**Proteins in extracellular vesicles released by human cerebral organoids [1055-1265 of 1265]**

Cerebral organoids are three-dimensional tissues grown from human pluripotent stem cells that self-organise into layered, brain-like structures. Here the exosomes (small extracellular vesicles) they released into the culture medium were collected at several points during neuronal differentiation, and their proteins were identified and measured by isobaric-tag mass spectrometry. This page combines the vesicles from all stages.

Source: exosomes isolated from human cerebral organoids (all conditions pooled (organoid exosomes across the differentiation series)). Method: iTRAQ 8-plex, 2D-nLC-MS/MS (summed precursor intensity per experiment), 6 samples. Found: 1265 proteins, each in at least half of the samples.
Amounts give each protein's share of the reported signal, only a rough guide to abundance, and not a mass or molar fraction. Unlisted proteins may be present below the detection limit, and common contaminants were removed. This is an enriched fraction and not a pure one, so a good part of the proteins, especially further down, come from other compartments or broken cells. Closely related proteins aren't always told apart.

| symbol | accession | protein | amount (ppm) | usual location |
| --- | --- | --- | --- | --- |
| PTK7 | Q13308 | Inactive tyrosine-protein kinase 7 | 14 | membrane and cell junction |
| MTAP | Q13126 | S-methyl-5'-thioadenosine phosphorylase | 14 | cytoplasm and nucleus |
| PALS1 | Q8N3R9 | Protein PALS1 | 14 | Golgi and cell membrane |
| NEGR1 | Q7Z3B1 | Neuronal growth regulator 1 | 14 | cell membrane |
| ATP5PB | P24539 | ATP synthase peripheral stalk subunit b, mitochondrial | 14 | mitochondrion |
| LASP1 | Q14847 | LIM and SH3 domain protein 1 | 13 | cytoplasm and cell cortex |
| FAM3C | Q92520 | Protein FAM3C | 13 | secreted and cytoplasmic vesicle |
| CAPNS1/CAPNS2 | P04632 | Calpain small subunit 1 | 13 | cytoplasm and cell membrane |
| ECEL1 | O95672 | Endothelin-converting enzyme-like 1 | 13 | membrane |
| ITM2C | Q9NQX7 | Integral membrane protein 2C | 13 | lysosome and cell membrane |
| PODXL2 | Q9NZ53 | Podocalyxin-like protein 2 | 13 | membrane |
| ALPL | P05186 | Alkaline phosphatase, tissue-nonspecific isozyme | 13 | cell membrane and extracellular vesicle membrane |
| KPNA2 | P52292 | Importin subunit alpha-1 | 13 | cytoplasm and nucleus |
| RAB18 | Q9NP72 | Ras-related protein Rab-18 | 13 | endoplasmic reticulum and Golgi |
| TNR | Q92752 | Tenascin-R | 13 | secreted and extracellular space |
| COPS2 | P61201 | COP9 signalosome complex subunit 2 | 12 | cytoplasm and nucleus |
| PLD3 | Q8IV08 | 5'-3' exonuclease PLD3 | 12 | endoplasmic reticulum and lysosome |
| IPO7 | O95373 | Importin-7 | 12 | cytoplasm and nucleus |
| ACADVL | P49748 | Very long-chain specific acyl-CoA dehydrogenase, mitochondrial | 12 | mitochondrion |
| SLC7A5 | Q01650 | Large neutral amino acids transporter small subunit 1 | 12 | apical cell membrane and cell membrane |
| ETFA | P13804 | Electron transfer flavoprotein subunit alpha, mitochondrial | 12 | mitochondrion |
| POTEE/POTEI/POTEF/… | Q6S8J3 | POTE ankyrin domain family member E | 12 |  |
| COX4I1 | P13073 | Cytochrome c oxidase subunit 4 isoform 1, mitochondrial | 12 | mitochondrion |
| GALNT2 | Q10471 | Polypeptide N-acetylgalactosaminyltransferase 2 | 12 | Golgi and secreted |
| CNRIP1 | Q96F85 | CB1 cannabinoid receptor-interacting protein 1 | 12 |  |
| GOLM1 | Q8NBJ4 | Golgi membrane protein 1 | 12 | Golgi |
| SF3B1 | O75533 | Splicing factor 3B subunit 1 | 12 | nucleus |
| APEX1 | P27695 | DNA repair nuclease/redox regulator APEX1 | 12 | nucleus and nucleolus |
| LARS1 | Q9P2J5 | Leucine--tRNA ligase, cytoplasmic | 11 | cytoplasm |
| SEPTIN3 | Q9UH03 | Neuronal-specific septin-3 | 11 | cytoplasm and cytoskeleton |
| MATN3 | O15232 | Matrilin-3 | 11 | secreted |
| COPS6 | Q7L5N1 | COP9 signalosome complex subunit 6 | 11 | nucleus and cytoplasm |
| PANX1 | Q96RD7 | Pannexin-1 | 11 | cell membrane and endoplasmic reticulum |
| PTBP1 | P26599 | Polypyrimidine tract-binding protein 1 | 11 | nucleus |
| TRA2B | P62995 | Transformer-2 protein homolog beta | 11 | nucleus |
| ADGRL3 | Q9HAR2 | Adhesion G protein-coupled receptor L3 | 11 | cell membrane and postsynaptic cell membrane |
| CARS1 | P49589 | Cysteine--tRNA ligase, cytoplasmic | 11 | cytoplasm |
| TFPI | P10646 | Tissue factor pathway inhibitor | 11 | secreted and microsome membrane |
| ACP1 | P24666 | Low molecular weight phosphotyrosine protein phosphatase | 11 | cytoplasm |
| ATP1A2 | P50993 | Sodium/potassium-transporting ATPase subunit alpha-2 | 11 | membrane and cell membrane |
| HPRT1 | P00492 | Hypoxanthine-guanine phosphoribosyltransferase | 11 | cytoplasm |
| MACF1 | Q9UPN3 | Microtubule-actin cross-linking factor 1, isoforms 1/2/3/4/5 | 11 | cytoplasm and cytoskeleton |
| CKAP5 | Q14008 | Cytoskeleton-associated protein 5 | 11 | cytoplasm and cytoskeleton |
| ARL6IP5 | O75915 | PRA1 family protein 3 | 11 | endoplasmic reticulum and cell membrane |
| UQCRC1 | P31930 | Cytochrome b-c1 complex subunit 1, mitochondrial | 11 | mitochondrion |
| SKP1 | P63208 | S-phase kinase-associated protein 1 | 11 |  |
| EIF3D | O15371 | Eukaryotic translation initiation factor 3 subunit D | 11 | cytoplasm |
| RAB3C | Q96E17 | Ras-related protein Rab-3C | 11 | cell membrane |
| UQCRH | P07919 | Cytochrome b-c1 complex subunit 6, mitochondrial | 10 | mitochondrion |
| EPB41L3 | Q9Y2J2 | Band 4.1-like protein 3 | 10 | cytoplasm and cytoskeleton |
| ELOB | Q15370 | Elongin-B | 10 | nucleus |
| FAT4 | Q6V0I7 | Protocadherin Fat 4 | 10 | membrane |
| STX1A | Q16623 | Syntaxin-1A | 10 | cytoplasmic vesicle and secretory vesicle |
| MAPT | P10636 | Microtubule-associated protein tau | 10 | cytoplasm and cytosol |
| IDI1 | Q13907 | Isopentenyl-diphosphate Delta-isomerase 1 | 10 | peroxisome |
| FAM171A2 | A8MVW0 | Protein FAM171A2 | 10 | membrane |
| RAB3A | P20336 | Ras-related protein Rab-3A | 9.9 | cytoplasm and cytosol |
| HNRNPA3 | P51991 | Heterogeneous nuclear ribonucleoprotein A3 | 9.9 | nucleus |
| RO60 | P10155 | RNA-binding protein RO60 | 9.8 | cytoplasm |
| WNT4 | P56705 | Protein Wnt-4 | 9.7 | secreted and extracellular space |
| RPIA | P49247 | Ribose-5-phosphate isomerase | 9.7 |  |
| LRRC47 | Q8N1G4 | Leucine-rich repeat-containing protein 47 | 9.6 |  |
| XPNPEP1 | Q9NQW7 | Xaa-Pro aminopeptidase 1 | 9.6 | cytoplasm and cytosol |
| CADPS | Q9ULU8 | Calcium-dependent secretion activator 1 | 9.5 | synapse and cytoplasmic vesicle |
| IGSF21 | Q96ID5 | Immunoglobulin superfamily member 21 | 9.4 | postsynaptic cell membrane |
| CKMT1A/CKMT2 | P12532 | Creatine kinase U-type, mitochondrial | 9.3 | mitochondrion |
| SLC16A2 | P36021 | Monocarboxylate transporter 8 | 9.2 | cell membrane and apical cell membrane |
| DSP | P15924 | Desmoplakin | 9.2 | cell junction and desmosome |
| PTMS | P20962 | Parathymosin | 9.1 |  |
| EPRS1 | P07814 | Bifunctional glutamate/proline--tRNA ligase | 9.1 | cytoplasm and cytosol |
| CHIA | Q9BZP6 | Acidic mammalian chitinase | 9.1 | secreted and cytoplasm |
| CTNND2/PKP4 | Q9UQB3 | Catenin delta-2 | 9.1 | nucleus and cell junction |
| TBC1D10B | Q4KMP7 | TBC1 domain family member 10B | 9 | cytoplasm and cell membrane |
| CDK5/CDK1/CDK2/… | Q00535 | Cyclin-dependent kinase 5 | 8.9 | cytoplasm and nucleus |
| PLCB1 | Q9NQ66 | 1-phosphatidylinositol 4,5-bisphosphate phosphodiesterase beta-1 | 8.8 | nucleus and cytoplasm |
| RPL28 | P46779 | Large ribosomal subunit protein eL28 | 8.8 | cytoplasm |
| DDX5 | P17844 | Probable ATP-dependent RNA helicase DDX5 | 8.7 | nucleus and nucleolus |
| KIAA1549 | Q9HCM3 | UPF0606 protein KIAA1549 | 8.6 | membrane and cell projection |
| GAA | P10253 | Lysosomal alpha-glucosidase | 8.6 | lysosome |
| PDAP1 | Q13442 | 28 kDa heat- and acid-stable phosphoprotein | 8.6 |  |
| MEGF10 | Q96KG7 | Multiple epidermal growth factor-like domains protein 10 | 8.6 | cell membrane and cell projection |
| WIF1 | Q9Y5W5 | Wnt inhibitory factor 1 | 8.5 | secreted |
| PDGFD | Q9GZP0 | Platelet-derived growth factor D | 8.5 | secreted |
| GRB2 | P62993 | Growth factor receptor-bound protein 2 | 8.5 | nucleus and cytoplasm |
| GET3 | O43681 | ATPase GET3 | 8.5 | cytoplasm and endoplasmic reticulum |
| FYN | P06241 | Tyrosine-protein kinase Fyn | 8.4 | cytoplasm and nucleus |
| SNRNP200 | O75643 | U5 small nuclear ribonucleoprotein 200 kDa helicase | 8.3 | nucleus |
| DDX6 | P26196 | Probable ATP-dependent RNA helicase DDX6 | 8.3 | cytoplasm and p-body |
| SBF1 | O95248 | Myotubularin-related protein 5 | 8.3 | cytoplasm and perinuclear region |
| HEXA | P06865 | Beta-hexosaminidase subunit alpha | 8.3 | lysosome |
| TAGLN2 | P37802 | Transgelin-2 | 8.1 |  |
| SLC12A2 | P55011 | Solute carrier family 12 member 2 | 8 | basolateral cell membrane |
| PFAS | O15067 | Phosphoribosylformylglycinamidine synthase | 8 | cytoplasm |
| IGHD | P01880 | Immunoglobulin heavy constant delta | 7.9 | secreted and cell membrane |
| BIN1 | O00499 | Myc box-dependent-interacting protein 1 | 7.9 | nucleus and cytoplasm |
| OXSR1 | O95747 | Serine/threonine-protein kinase OSR1 | 7.8 | cytoplasm |
| AP2S1 | P53680 | AP-2 complex subunit sigma | 7.8 | cell membrane and membrane |
| LANCL2 | Q9NS86 | LanC-like protein 2 | 7.8 | nucleus and cytoplasm |
| NEFL | P07196 | Neurofilament light polypeptide | 7.7 | cell projection and axon |
| GLIPR2 | Q9H4G4 | Golgi-associated plant pathogenesis-related protein 1 | 7.7 | Golgi |
| DNAJA1 | P31689 | DnaJ homolog subfamily A member 1 | 7.7 | membrane and cytoplasm |
| RPS25 | P62851 | Small ribosomal subunit protein eS25 | 7.6 | cytoplasm |
| RSPO1 | Q2MKA7 | R-spondin-1 | 7.6 | secreted and nucleus |
| RPS7 | P62081 | Small ribosomal subunit protein eS7 | 7.6 | cytoplasm and cytoskeleton |
| MAP4K4 | O95819 | Mitogen-activated protein kinase kinase kinase kinase 4 | 7.5 | cytoplasm |
| GDF10 | P55107 | Growth/differentiation factor 10 | 7.4 | secreted |
| KTN1 | Q86UP2 | Kinectin | 7.2 | endoplasmic reticulum |
| MAT2A | P31153 | S-adenosylmethionine synthase isoform type-2 | 7.1 |  |
| FKBP4 | Q02790 | Peptidyl-prolyl cis-trans isomerase FKBP4 | 7 | cytoplasm and cytosol |
| IMMT | Q16891 | MICOS complex subunit MIC60 | 7 | mitochondrion |
| AP1G1 | O43747 | AP-1 complex subunit gamma-1 | 7 | Golgi and cytoplasmic vesicle |
| CASP3 | P42574 | Caspase-3 | 7 | cytoplasm |
| PIP4K2B | P78356 | Phosphatidylinositol 5-phosphate 4-kinase type-2 beta | 6.9 | endoplasmic reticulum and cell membrane |
| TPR | P12270 | Nucleoprotein TPR | 6.9 | nucleus and nuclear pore complex |
| NRXN3 | Q9Y4C0 | Neurexin-3 | 6.9 | presynaptic cell membrane |
| ASNS | P08243 | Asparagine synthetase [glutamine-hydrolyzing] | 6.9 |  |
| DHX15 | O43143 | ATP-dependent RNA helicase DHX15 | 6.9 | nucleus and nucleolus |
| SERPING1 | P05155 | Plasma protease C1 inhibitor | 6.9 | secreted |
| PRSS23 | O95084 | Serine protease 23 | 6.8 | secreted |
| PRPSAP2 | O60256 | Phosphoribosyl pyrophosphate synthase-associated protein 2 | 6.8 |  |
| FARSB | Q9NSD9 | Phenylalanine--tRNA ligase beta subunit | 6.8 | cytoplasm |
| ECM2 | O94769 | Extracellular matrix protein 2 | 6.7 | secreted and extracellular space |
| SLC1A5 | Q15758 | Neutral amino acid transporter B(0) | 6.7 | cell membrane and melanosome |
| SKIC8 | Q9GZS3 | Superkiller complex protein 8 | 6.7 | nucleus and cytoplasm |
| CADM1 | Q9BY67 | Cell adhesion molecule 1 | 6.6 | cell membrane and synapse |
| AKR1C1/AKR1C2 | Q04828 | Aldo-keto reductase family 1 member C1 | 6.6 | cytoplasm and cytosol |
| YES1 | P07947 | Tyrosine-protein kinase Yes | 6.5 | cell membrane and cytoplasm |
| IGF2BP3 | O00425 | Insulin-like growth factor 2 mRNA-binding protein 3 | 6.5 | nucleus and cytoplasm |
| RAB5A | P20339 | Ras-related protein Rab-5A | 6.5 | cell membrane and early endosome membrane |
| SHBG | P04278 | Sex hormone-binding globulin | 6.4 | secreted |
| BZW1 | Q7L1Q6 | eIF5-mimic protein 2 | 6.4 |  |
| DDR1 | Q08345 | Epithelial discoidin domain-containing receptor 1 | 6.4 | cell membrane and secreted |
| COL5A2 | P05997 | Collagen alpha-2(V) chain | 6.4 | secreted and extracellular space |
| CDC42BPB | Q9Y5S2 | Serine/threonine-protein kinase MRCK beta | 6.4 | cytoplasm and cell membrane |
| ACSS3 | Q9H6R3 | Acyl-CoA synthetase short-chain family member 3, mitochondrial | 6.3 | mitochondrion |
| COPS8 | Q99627 | COP9 signalosome complex subunit 8 | 6.3 | cytoplasm and nucleus |
| LRP4 | O75096 | Low-density lipoprotein receptor-related protein 4 | 6.2 | cell membrane |
| CORO1A | P31146 | Coronin-1A | 6.2 | cytoplasm and cytoskeleton |
| CROCC | Q5TZA2 | Rootletin | 6.1 | cytoplasm and cytoskeleton |
| CCAR1 | Q8IX12 | Cell division cycle and apoptosis regulator protein 1 | 6 | cytoplasm and perinuclear region |
| VPS26B | Q4G0F5 | Vacuolar protein sorting-associated protein 26B | 6 | cytoplasm and membrane |
| NRP2 | O60462 | Neuropilin-2 | 5.9 | membrane and secreted |
| NSDHL | Q15738 | Sterol-4-alpha-carboxylate 3-dehydrogenase, decarboxylating | 5.9 | endoplasmic reticulum and lipid droplet |
| RPL35 | P42766 | Large ribosomal subunit protein uL29 | 5.9 | cytoplasm |
| MARS1 | P56192 | Methionine--tRNA ligase, cytoplasmic | 5.9 | cytoplasm and cytosol |
| DYNLRB1/DYNLRB2 | Q9NP97 | Dynein light chain roadblock-type 1 | 5.6 | cytoplasm and cytoskeleton |
| GNA13 | Q14344 | Guanine nucleotide-binding protein subunit alpha-13 | 5.6 | cell membrane and melanosome |
| EIF3L | Q9Y262 | Eukaryotic translation initiation factor 3 subunit L | 5.5 | cytoplasm |
| PGM3 | O95394 | Phosphoacetylglucosamine mutase | 5.5 |  |
| LGALS3 | P17931 | Galectin-3 | 5.5 | cytoplasm and nucleus |
| HEXB | P07686 | Beta-hexosaminidase subunit beta | 5.4 | lysosome and cytoplasmic vesicle |
| PPP1R7 | Q15435 | Protein phosphatase 1 regulatory subunit 7 | 5.3 | nucleus |
| CLASP2 | O75122 | CLIP-associating protein 2 | 5.2 | cytoplasm and cytoskeleton |
| METAP2 | P50579 | Methionine aminopeptidase 2 | 5.2 | cytoplasm |
| NEDD4L | Q96PU5 | E3 ubiquitin-protein ligase NEDD4-like | 5.1 | cytoplasm and Golgi |
| VAPA | Q9P0L0 | Vesicle-associated membrane protein-associated protein A | 5 | endoplasmic reticulum and cell membrane |
| CALCB | P10092 | Calcitonin gene-related peptide 2 | 5 | secreted |
| RNH1 | P13489 | Ribonuclease inhibitor | 4.8 | cytoplasm and nucleus |
| TNPO1/TNPO2 | Q92973 | Transportin-1 | 4.8 | cytoplasm and nucleus |
| PPP3CB/PPP3CC/PPP3CA | P16298 | Serine/threonine-protein phosphatase 2B catalytic subunit beta isoform | 4.7 | cytoplasm |
| EWSR1 | Q01844 | RNA-binding protein EWS | 4.7 | nucleus and cytoplasm |
| CD151 | P48509 | CD151 antigen | 4.7 | cell membrane |
| FH | P07954 | Fumarate hydratase, mitochondrial | 4.7 | mitochondrion and cytoplasm |
| SF3B5 | Q9BWJ5 | Splicing factor 3B subunit 5 | 4.5 | nucleus |
| GDPD2 | Q9HCC8 | Glycerophosphoinositol inositolphosphodiesterase GDPD2 | 4.4 | cell membrane and cytoplasm |
| PDXK | O00764 | Pyridoxal kinase | 4.4 | cytoplasm and cytosol |
| BDH2 | Q9BUT1 | Dehydrogenase/reductase SDR family member 6 | 4.4 | cytoplasm |
| SEC23A | Q15436 | Protein transport protein Sec23A | 4.3 | cytoplasmic vesicle and copii-coated vesicle membrane |
| MSH6 | P52701 | DNA mismatch repair protein Msh6 | 4.3 | nucleus and chromosome |
| IST1 | P53990 | IST1 homolog | 4.2 | cytoplasmic vesicle and cytoplasm |
| STRN3/STRN4 | Q13033 | Striatin-3 | 4.2 | cytoplasm and membrane |
| PPP2R2A/PPP2R2D | P63151 | Serine/threonine-protein phosphatase 2A 55 kDa regulatory subunit B alpha isoform | 4.1 |  |
| FAM98B/FAM98A | Q52LJ0 | Protein FAM98B | 4.1 | nucleus and cytoplasm |
| SEC24C | P53992 | Protein transport protein Sec24C | 4 | cytoplasmic vesicle and copii-coated vesicle membrane |
| HSD17B12 | Q53GQ0 | Very-long-chain 3-oxoacyl-CoA reductase | 4 | endoplasmic reticulum |
| TMEM132A | Q24JP5 | Transmembrane protein 132A | 3.9 | Golgi and endoplasmic reticulum |
| SCG5 | P05408 | Neuroendocrine protein 7B2 | 3.8 | secreted |
| NDRG2 | Q9UN36 | Protein NDRG2 | 3.8 | cytoplasm and perinuclear region |
| PANK4 | Q9NVE7 | 4'-phosphopantetheine phosphatase | 3.7 | cytoplasm |
| ARF5 | P84085 | ADP-ribosylation factor 5 | 3.6 | Golgi and cytoplasm |
| WNT5B/WNT5A | Q9H1J7 | Protein Wnt-5b | 3.6 | secreted and extracellular space |
| MEAK7 | Q6P9B6 | MTOR-associated protein MEAK7 | 3.5 | membrane and cytoplasm |
| HDGFL2 | Q7Z4V5 | Hepatoma-derived growth factor-related protein 2 | 3.4 | nucleus and cytoplasm |
| GSTM2 | P28161 | Glutathione S-transferase Mu 2 | 3.3 | cytoplasm |
| PPME1 | Q9Y570 | Protein phosphatase methylesterase 1 | 3.3 |  |
| NAXD | Q8IW45 | ATP-dependent (S)-NAD(P)H-hydrate dehydratase | 3.3 | mitochondrion |
| TECR | Q9NZ01 | Very-long-chain enoyl-CoA reductase | 3.2 | endoplasmic reticulum |
| DEK | P35659 | Protein DEK | 3 | nucleus |
| GART | P22102 | Trifunctional purine biosynthetic protein adenosine-3 | 3 |  |
| SEC22B | O75396 | Vesicle-trafficking protein SEC22b | 3 | endoplasmic reticulum and Golgi |
| GMFB | P60983 | Glia maturation factor beta | 2.9 |  |
| SLC25A11 | Q02978 | Mitochondrial 2-oxoglutarate/malate carrier protein | 2.9 | mitochondrion |
| PPFIA3/PPFIA4/PPFIA1/… | O75145 | Liprin-alpha-3 | 2.8 | cytoplasm and cytoplasmic vesicle |
| CAPN1 | P07384 | Calpain-1 catalytic subunit | 2.8 | cytoplasm and cell membrane |
| USO1 | O60763 | General vesicular transport factor p115 | 2.8 | cytoplasm and cytosol |
| EIF3H | O15372 | Eukaryotic translation initiation factor 3 subunit H | 2.7 | cytoplasm |
| EIF4G1 | Q04637 | Eukaryotic translation initiation factor 4 gamma 1 | 2.5 | cytoplasm and nucleus |
| EFTUD2 | Q15029 | 116 kDa U5 small nuclear ribonucleoprotein component | 2.4 | nucleus |
| CUL5 | Q93034 | Cullin-5 | 2.4 | nucleus |
| STAG2 | Q8N3U4 | Cohesin subunit SA-2 | 2.3 | nucleus and chromosome |
| AHCYL2 | Q96HN2 | Adenosylhomocysteinase 3 | 2.2 | cytoplasm and microsome |
| KIF21B/KIF21A/KIF7/… | O75037 | Kinesin-like protein KIF21B | 2.1 | cytoplasm and cytoskeleton |
| EMILIN1 | Q9Y6C2 | EMILIN-1 | 2 | secreted and extracellular space |
| FBL/FBLL1 | P22087 | rRNA 2'-O-methyltransferase fibrillarin | 1.9 | nucleus and nucleolus |
| AP3D1 | O14617 | AP-3 complex subunit delta-1 | 1.9 | cytoplasm and Golgi |
| GSR | P00390 | Glutathione reductase, mitochondrial | 1.7 | mitochondrion and cytoplasm |
| AFM | P43652 | Afamin | 1.7 | secreted |
| COPB2 | P35606 | Coatomer subunit beta' | 1.7 | cytoplasm and cytosol |
| LAMP2 | P13473 | Lysosome-associated membrane glycoprotein 2 | 1.7 | lysosome and endosome membrane |
| ASMTL | O95671 | Probable bifunctional dTTP/UTP pyrophosphatase/methyltransferase protein | 0.93 |  |
| CUL1 | Q13616 | Cullin-1 | 0.56 |  |